rasa1a Ras GTPase-activating protein 1, Danio rerio [F1R3X3]

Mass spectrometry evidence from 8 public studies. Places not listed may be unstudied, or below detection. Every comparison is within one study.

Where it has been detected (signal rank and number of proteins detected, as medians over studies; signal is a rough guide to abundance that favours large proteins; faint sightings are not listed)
- embryo [no. 1600 of 5700 (2 studies, 1200 to 2100)]
- gastrointestinal tract [no. 940 of 1700 (1 study)]
- PAC2 cells [no. 2300 of 6400 (1 study)]
- sperm [no. 2900 of 4700 (1 study)]
- liver [no. 3100 of 5200 (1 study)]
- larva [no. 3600 of 6000 (1 study)]
- larval trunk [no. 4200 of 6800 (1 study)]